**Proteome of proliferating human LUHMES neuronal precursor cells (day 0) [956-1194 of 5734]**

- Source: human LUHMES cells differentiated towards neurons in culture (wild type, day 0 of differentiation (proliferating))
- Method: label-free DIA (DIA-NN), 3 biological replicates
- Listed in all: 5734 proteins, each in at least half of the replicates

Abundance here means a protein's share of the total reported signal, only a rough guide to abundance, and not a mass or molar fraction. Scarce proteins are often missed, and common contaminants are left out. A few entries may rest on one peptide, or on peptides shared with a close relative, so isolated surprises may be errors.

| Symbol | Protein name | Share (%) |
| --- | --- | --- |
| UQCR10 | Cytochrome b-c1 complex subunit 9 | 0.019 |
| FKBP5 | Peptidyl-prolyl cis-trans isomerase FKBP5 | 0.019 |
| LUC7L2 | Putative RNA-binding protein Luc7-like 2 | 0.018 |
| LONP1 | Lon protease homolog, mitochondrial | 0.018 |
| CLPTM1L | Lipid scramblase CLPTM1L | 0.018 |
| DHCR7 | 7-dehydrocholesterol reductase | 0.018 |
| UBE2S | Ubiquitin-conjugating enzyme E2 S | 0.018 |
| RCN1 | Reticulocalbin-1 | 0.018 |
| PPM1G | Protein phosphatase 1G | 0.018 |
| MRPS34 | Small ribosomal subunit protein mS34 | 0.018 |
| TPM1 | Tropomyosin alpha-1 chain | 0.018 |
| NUDT11 | Diphosphoinositol polyphosphate phosphohydrolase 3-beta | 0.018 |
| DCTN2 | Dynactin subunit 2 | 0.018 |
| LUC7L3 | Luc7-like protein 3 | 0.018 |
| HNRNPH2 | Heterogeneous nuclear ribonucleoprotein H2 | 0.018 |
| RRP1B | Ribosomal RNA processing protein 1 homolog B | 0.018 |
| ACTR3 | Actin-related protein 3 | 0.018 |
| PRKAR2A | cAMP-dependent protein kinase type II-alpha regulatory subunit | 0.018 |
| CARS1 | Cysteine--tRNA ligase, cytoplasmic | 0.018 |
| TPT1 | Translationally-controlled tumor protein | 0.018 |
| PGRMC2 | Membrane-associated progesterone receptor component 2 | 0.018 |
| PSMD12 | 26S proteasome non-ATPase regulatory subunit 12 | 0.018 |
| CBX3 | Chromobox protein homolog 3 | 0.018 |
| MDN1 | Midasin | 0.018 |
| RAB2A | Ras-related protein Rab-2A | 0.018 |
| HADHB | Trifunctional enzyme subunit beta, mitochondrial | 0.018 |
| CNPY2 | Protein canopy homolog 2 | 0.018 |
| UMPS | Uridine 5'-monophosphate synthase | 0.018 |
| PSMB3 | Proteasome subunit beta type-3 | 0.018 |
| TBL3 | Transducin beta-like protein 3 | 0.018 |
| SUSD2 | Sushi domain-containing protein 2 | 0.018 |
| NCAPG | Condensin complex subunit 3 | 0.018 |
| NLN | Neurolysin, mitochondrial | 0.018 |
| PFDN4 | Prefoldin subunit 4 | 0.018 |
| G6PD | Glucose-6-phosphate 1-dehydrogenase | 0.018 |
| TBCB | Tubulin-folding cofactor B | 0.018 |
| GLS | Glutaminase kidney isoform, mitochondrial | 0.018 |
| DDX46 | Probable ATP-dependent RNA helicase DDX46 | 0.018 |
| MSH2 | DNA mismatch repair protein Msh2 | 0.018 |
| PPP1R14B | Protein phosphatase 1 regulatory subunit 14B | 0.018 |
| MRPS23 | Small ribosomal subunit protein mS23 | 0.018 |
| ADISSP | Adipose-secreted signaling protein | 0.018 |
| SRPRB | Signal recognition particle receptor subunit beta | 0.018 |
| MSH6 | DNA mismatch repair protein Msh6 | 0.018 |
| GEMIN5 | Gem-associated protein 5 | 0.018 |
| TMA7 | Translation machinery-associated protein 7 | 0.018 |
| FADS2 | Acyl-CoA 6-desaturase | 0.018 |
| SMU1 | WD40 repeat-containing protein SMU1 | 0.018 |
| NOC3L | Nucleolar complex protein 3 homolog | 0.018 |
| VAT1 | Synaptic vesicle membrane protein VAT-1 homolog | 0.018 |
| SEC11A | Signal peptidase complex catalytic subunit SEC11A | 0.018 |
| PSMD4 | 26S proteasome non-ATPase regulatory subunit 4 | 0.017 |
| NXN | Nucleoredoxin | 0.017 |
| CKAP5 | Cytoskeleton-associated protein 5 | 0.017 |
| SF3A3 | Splicing factor 3A subunit 3 | 0.017 |
| DENR | Density-regulated protein | 0.017 |
| MYH9 | Myosin-9 | 0.017 |
| RGS10 | Regulator of G-protein signaling 10 | 0.017 |
| DNM1L | Dynamin-1-like protein | 0.017 |
| MT-ATP6 | ATP synthase F(0) complex subunit a | 0.017 |
| GNAI2 | Guanine nucleotide-binding protein G(i) subunit alpha-2 | 0.017 |
| EDF1 | Endothelial differentiation-related factor 1 | 0.017 |
| RPIA | Ribose-5-phosphate isomerase | 0.017 |
| BAZ1B | Tyrosine-protein kinase BAZ1B | 0.017 |
| CTSC | Dipeptidyl peptidase 1 | 0.017 |
| UBE2E3 | Ubiquitin-conjugating enzyme E2 E3 | 0.017 |
| NOL6 | Nucleolar protein 6 | 0.017 |
| PPT1 | Palmitoyl-protein thioesterase 1 | 0.017 |
| TPP2 | Tripeptidyl-peptidase 2 | 0.017 |
| CASP6 | Caspase-6 | 0.017 |
| USP39 | Ubiquitin carboxyl-terminal hydrolase 39 | 0.017 |
| VBP1 | Prefoldin subunit 3 | 0.017 |
| NDUFS1 | NADH-ubiquinone oxidoreductase 75 kDa subunit, mitochondrial | 0.017 |
| RANBP2 | E3 SUMO-protein ligase RanBP2 | 0.017 |
| NDUFAB1 | Acyl carrier protein, mitochondrial | 0.017 |
| DTD1 | D-aminoacyl-tRNA deacylase 1 | 0.017 |
| LMAN2 | Vesicular integral-membrane protein VIP36 | 0.017 |
| ATP6V1B2 | V-type proton ATPase subunit B, brain isoform | 0.017 |
| PFDN6 | Prefoldin subunit 6 | 0.017 |
| NAMPT | Nicotinamide phosphoribosyltransferase | 0.017 |
| PMPCA | Mitochondrial-processing peptidase subunit alpha | 0.017 |
| NCAPD2 | Condensin complex subunit 1 | 0.017 |
| AFG3L2 | Mitochondrial inner membrane m-AAA protease component AFG3L2 | 0.017 |
| NAA50 | N-alpha-acetyltransferase 50 | 0.017 |
| NOC2L | Nucleolar complex protein 2 homolog | 0.017 |
| EXOSC6 | Exosome complex component MTR3 | 0.017 |
| TOMM40 | Mitochondrial import receptor subunit TOM40 homolog | 0.017 |
| IARS2 | Isoleucine--tRNA ligase, mitochondrial | 0.017 |
| RBM12 | RNA-binding protein 12 | 0.017 |
| IDH2 | Isocitrate dehydrogenase [NADP], mitochondrial | 0.017 |
| SF3B6 | Splicing factor 3B subunit 6 | 0.017 |
| HDLBP | Vigilin | 0.017 |
| PSPH | Phosphoserine phosphatase | 0.017 |
| BCLAF1 | Bcl-2-associated transcription factor 1 | 0.017 |
| ACAA2 | 3-ketoacyl-CoA thiolase, mitochondrial | 0.017 |
| HNRNPUL1 | Heterogeneous nuclear ribonucleoprotein U-like protein 1 | 0.017 |
| NDUFV1 | NADH dehydrogenase [ubiquinone] flavoprotein 1, mitochondrial | 0.017 |
| CRKL | Crk-like protein | 0.017 |
| LSM4 | U6 snRNA-associated Sm-like protein LSm4 | 0.017 |
| DTYMK | Thymidylate kinase | 0.017 |
| PPIL1 | Peptidyl-prolyl cis-trans isomerase-like 1 | 0.017 |
| HDHD5 | Haloacid dehalogenase-like hydrolase domain-containing 5 | 0.017 |
| COPS8 | COP9 signalosome complex subunit 8 | 0.016 |
| DR1 | Protein Dr1 | 0.016 |
| UBL5 | Ubiquitin-like protein 5 | 0.016 |
| PSMG1 | Proteasome assembly chaperone 1 | 0.016 |
| ACTN1 | Alpha-actinin-1 | 0.016 |
| HSPBP1 | Hsp70-binding protein 1 | 0.016 |
| RAB8A | Ras-related protein Rab-8A | 0.016 |
| BASP1 | Brain acid soluble protein 1 | 0.016 |
| SNRPA | U1 small nuclear ribonucleoprotein A | 0.016 |
| CTNNA1 | Catenin alpha-1 | 0.016 |
| MRPL39 | Large ribosomal subunit protein mL39 | 0.016 |
| AARSD1 | Alanyl-tRNA editing protein Aarsd1 | 0.016 |
| SEC31A | Protein transport protein Sec31A | 0.016 |
| HP1BP3 | Heterochromatin protein 1-binding protein 3 | 0.016 |
| ATP5MK | ATP synthase F(0) complex subunit k, mitochondrial | 0.016 |
| SEH1L | Nucleoporin SEH1 | 0.016 |
| NCBP2 | Nuclear cap-binding protein subunit 2 | 0.016 |
| MSN | Moesin | 0.016 |
| PNPT1 | Polyribonucleotide nucleotidyltransferase 1, mitochondrial | 0.016 |
| DPYSL5 | Dihydropyrimidinase-related protein 5 | 0.016 |
| COPS4 | COP9 signalosome complex subunit 4 | 0.016 |
| NDUFS2 | NADH dehydrogenase [ubiquinone] iron-sulfur protein 2, mitochondrial | 0.016 |
| NDUFB10 | NADH dehydrogenase [ubiquinone] 1 beta subcomplex subunit 10 | 0.016 |
| TUBG1 | Tubulin gamma-1 chain | 0.016 |
| NTMT1 | N-terminal Xaa-Pro-Lys N-methyltransferase 1 | 0.016 |
| SNRPB2 | U2 small nuclear ribonucleoprotein B'' | 0.016 |
| HK1 | Hexokinase-1 | 0.016 |
| ARPC3 | Actin-related protein 2/3 complex subunit 3 | 0.016 |
| PPP5C | Serine/threonine-protein phosphatase 5 | 0.016 |
| VMA21 | Vacuolar ATPase assembly integral membrane protein VMA21 | 0.016 |
| ENOPH1 | Enolase-phosphatase E1 | 0.016 |
| ENY2 | Transcription and mRNA export factor ENY2 | 0.016 |
| OGDH | 2-oxoglutarate dehydrogenase complex component E1 | 0.016 |
| QDPR | Dihydropteridine reductase | 0.016 |
| GLOD4 | Glyoxalase domain-containing protein 4 | 0.016 |
| VTA1 | Vacuolar protein sorting-associated protein VTA1 homolog | 0.016 |
| S100A4 | Protein S100-A4 | 0.016 |
| DDX42 | ATP-dependent RNA helicase DDX42 | 0.016 |
| NANS | N-acetylneuraminate-9-phosphate synthase | 0.016 |
| FXR2 | RNA-binding protein FXR2 | 0.016 |
| TIMM23 | Mitochondrial import inner membrane translocase subunit Tim23 | 0.016 |
| CELF1 | CUGBP Elav-like family member 1 | 0.016 |
| LSM6 | U6 snRNA-associated Sm-like protein LSm6 | 0.016 |
| USO1 | General vesicular transport factor p115 | 0.016 |
| HK2 | Hexokinase-2 | 0.016 |
| CFDP1 | Craniofacial development protein 1 | 0.016 |
| U2SURP | U2 snRNP-associated SURP motif-containing protein | 0.016 |
| GNAI3 | Guanine nucleotide-binding protein G(i) subunit alpha-3 | 0.016 |
| DKC1 | H/ACA ribonucleoprotein complex subunit DKC1 | 0.016 |
| NOMO1 | BOS complex subunit NOMO1 | 0.016 |
| CCDC124 | Coiled-coil domain-containing protein 124 | 0.016 |
| DDX27 | Probable ATP-dependent RNA helicase DDX27 | 0.016 |
| ZNF706 | Zinc finger protein 706 | 0.016 |
| CBX1 | Chromobox protein homolog 1 | 0.015 |
| PGM1 | Phosphoglucomutase-1 | 0.015 |
| NOP16 | Nucleolar protein 16 | 0.015 |
| SART3 | Spliceosome associated factor 3, U4/U6 recycling protein | 0.015 |
| ECHDC1 | Ethylmalonyl-CoA decarboxylase | 0.015 |
| GNPDA1 | Glucosamine-6-phosphate deaminase 1 | 0.015 |
| SEC23A | Protein transport protein Sec23A | 0.015 |
| POLDIP3 | Polymerase delta-interacting protein 3 | 0.015 |
| ALDH9A1 | 4-trimethylaminobutyraldehyde dehydrogenase | 0.015 |
| SCAF8 | SR-related and CTD-associated factor 8 | 0.015 |
| PPP2R2A | Serine/threonine-protein phosphatase 2A 55 kDa regulatory subunit B alpha isoform | 0.015 |
| FTSJ3 | pre-rRNA 2'-O-ribose RNA methyltransferase FTSJ3 | 0.015 |
| ARL3 | ADP-ribosylation factor-like protein 3 | 0.015 |
| QKI | KH domain-containing RNA-binding protein QKI | 0.015 |
| SNX3 | Sorting nexin-3 | 0.015 |
| CDC5L | Cell division cycle 5-like protein | 0.015 |
| TIMM8B | Mitochondrial import inner membrane translocase subunit Tim8 B | 0.015 |
| TEX10 | Testis-expressed protein 10 | 0.015 |
| ADAR | Double-stranded RNA-specific adenosine deaminase | 0.015 |
| PSMD7 | 26S proteasome non-ATPase regulatory subunit 7 | 0.015 |
| DRAP1 | Dr1-associated corepressor | 0.015 |
| ELAC2 | Zinc phosphodiesterase ELAC protein 2 | 0.015 |
| GNG12 | Guanine nucleotide-binding protein G(I)/G(S)/G(O) subunit gamma-12 | 0.015 |
| FXR1 | RNA-binding protein FXR1 | 0.015 |
| PPME1 | Protein phosphatase methylesterase 1 | 0.015 |
| CBR1 | Carbonyl reductase [NADPH] 1 | 0.015 |
| PWP2 | Periodic tryptophan protein 2 homolog | 0.015 |
| SMC3 | Structural maintenance of chromosomes protein 3 | 0.015 |
| MRPS9 | Small ribosomal subunit protein uS9m | 0.015 |
| MYO19 | Unconventional myosin-XIX | 0.015 |
| DAP3 | Small ribosomal subunit protein mS29 | 0.015 |
| DIABLO | Diablo IAP-binding mitochondrial protein | 0.015 |
| CELF2 | CUGBP Elav-like family member 2 | 0.015 |
| RBM25 | RNA-binding protein 25 | 0.015 |
| GDI1 | Rab GDP dissociation inhibitor alpha | 0.015 |
| CPNE1 | Copine-1 | 0.015 |
| PDE12 | 2',5'-phosphodiesterase 12 | 0.015 |
| UPF1 | Regulator of nonsense transcripts 1 | 0.015 |
| DHX30 | ATP-dependent RNA helicase DHX30 | 0.015 |
| IDE | Insulin-degrading enzyme | 0.015 |
| SRP68 | Signal recognition particle subunit SRP68 | 0.015 |
| TMED9 | Transmembrane emp24 domain-containing protein 9 | 0.015 |
| PUS7 | Pseudouridylate synthase 7 homolog | 0.015 |
| COMT | Catechol O-methyltransferase | 0.015 |
| KPNA6 | Importin subunit alpha-7 | 0.015 |
| PDCD6 | Programmed cell death protein 6 | 0.015 |
| NHP2 | H/ACA ribonucleoprotein complex subunit 2 | 0.015 |
| DNMT1 | DNA (cytosine-5)-methyltransferase 1 | 0.015 |
| MRPL19 | Large ribosomal subunit protein bL19m | 0.015 |
| SPTAN1 | Spectrin alpha chain, non-erythrocytic 1 | 0.015 |
| HSPA14 | Heat shock 70 kDa protein 14 | 0.015 |
| PC | Pyruvate carboxylase, mitochondrial | 0.015 |
| IGF2BP2 | Insulin-like growth factor 2 mRNA-binding protein 2 | 0.015 |
| DPY30 | Protein dpy-30 homolog | 0.015 |
| SMC4 | Structural maintenance of chromosomes protein 4 | 0.015 |
| AGPS | Alkyldihydroxyacetonephosphate synthase, peroxisomal | 0.015 |
| OSTC | Oligosaccharyltransferase complex subunit OSTC | 0.015 |
| MRPS6 | Small ribosomal subunit protein bS6m | 0.015 |
| NUP155 | Nuclear pore complex protein Nup155 | 0.015 |
| NCBP1 | Nuclear cap-binding protein subunit 1 | 0.015 |
| NUP205 | Nuclear pore complex protein Nup205 | 0.015 |
| EXOSC8 | Exosome complex component RRP43 | 0.015 |
| TCOF1 | Treacle protein | 0.015 |
| TP53I11 | Tumor protein p53-inducible protein 11 | 0.015 |
| PRPF6 | Pre-mRNA-processing factor 6 | 0.015 |
| DNAJB1 | DnaJ homolog subfamily B member 1 | 0.015 |
| ABCF2 | ATP-binding cassette sub-family F member 2 | 0.015 |
| UTP18 | U3 small nucleolar RNA-associated protein 18 homolog | 0.015 |
| PHF5A | PHD finger-like domain-containing protein 5A | 0.015 |
| PMPCB | Mitochondrial-processing peptidase subunit beta | 0.015 |
| NOB1 | RNA-binding protein NOB1 | 0.015 |
| SMARCA4 | SWI/SNF-related matrix-associated actin-dependent regulator of chromatin subfamily A member 4 | 0.015 |
| NIPSNAP2 | Protein NipSnap homolog 2 | 0.015 |
| MKI67 | Proliferation marker protein Ki-67 | 0.014 |
| AAAS | Aladin | 0.014 |
| BRIX1 | Ribosome biogenesis protein BRX1 homolog | 0.014 |
| LMAN1 | Protein ERGIC-53 | 0.014 |
| RAE1 | mRNA export factor RAE1 | 0.014 |
| CENPV | Centromere protein V | 0.014 |
| TOMM34 | Mitochondrial import receptor subunit TOM34 | 0.014 |
| SACM1L | Phosphatidylinositol-3-phosphatase SAC1 | 0.014 |
| FLNB | Filamin-B | 0.014 |
| SUCLA2 | Succinate--CoA ligase [ADP-forming] subunit beta, mitochondrial | 0.014 |
| PGP | Glycerol-3-phosphate phosphatase | 0.014 |